**Large ribosomal subunit protein P2 (rplp-2.2), Caenorhabditis elegans**

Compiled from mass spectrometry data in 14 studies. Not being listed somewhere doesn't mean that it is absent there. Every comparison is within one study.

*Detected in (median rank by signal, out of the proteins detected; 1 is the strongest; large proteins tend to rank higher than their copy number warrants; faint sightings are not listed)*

  embryo — no. 80 of 1900 (1 study)
  whole body — no. 290 of 1200 (4 studies, 66 to 560)
  L4 larva — no. 350 of 1700 (1 study)
  whole worm — no. 440 of 1400 (1 study)
  whole organism — no. 860 of 5100 (3 studies, 210 to 960)
  whole animal — no. 2300 of 4700 (2 studies, 1100 to 3500)

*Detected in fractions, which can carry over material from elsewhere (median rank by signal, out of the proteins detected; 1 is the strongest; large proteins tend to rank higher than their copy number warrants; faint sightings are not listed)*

  whole animal, polysomes — no. 44 of 2900 (1 study)
  whole animal, insoluble fraction — no. 470 of 3900 (1 study)

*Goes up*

  day 6 vs day 0, wild type — insoluble protein aggregates from Caenorhabditis elegans — 1.7x (n=3)

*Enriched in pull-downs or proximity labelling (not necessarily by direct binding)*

  anti-Lys48-linked polyubiquitin IP vs anti-FLAG control IP — immunoprecipitates from wild-type Caenorhabditis elegans at day 5 of adulthood — quantified only in K48 polyUb IP (n=3)